Rattus norvegicus Polycomb group RING finger protein 2 (Pcgf2)

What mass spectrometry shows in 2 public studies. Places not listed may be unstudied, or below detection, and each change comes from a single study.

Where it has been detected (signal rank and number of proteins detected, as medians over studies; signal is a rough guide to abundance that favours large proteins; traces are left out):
- INS-1E cells | rank 3100 of 10000 (1 study)
- heart primordium | rank 3500 of 7200 (1 study)
- primitive heart tube | rank 4600 of 7100 (1 study)

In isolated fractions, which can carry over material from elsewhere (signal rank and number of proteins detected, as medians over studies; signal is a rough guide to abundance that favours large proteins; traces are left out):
- INS-1E cells, nucleus | rank 1100 of 9300 (1 study)
- INS-1E cells, membranes | rank 2400 of 9300 (1 study)

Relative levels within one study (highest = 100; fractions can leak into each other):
- fractions of INS-1E cells: nucleus 100, membranes 28, whole 20, cytoplasm 3

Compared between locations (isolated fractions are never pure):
- cytoplasm vs total lysate — Rattus norvegicus INS-1E cells — 9.8× lower (n=3)
- nucleus vs total lysate — Rattus norvegicus INS-1E cells — 4.9× higher (n=3)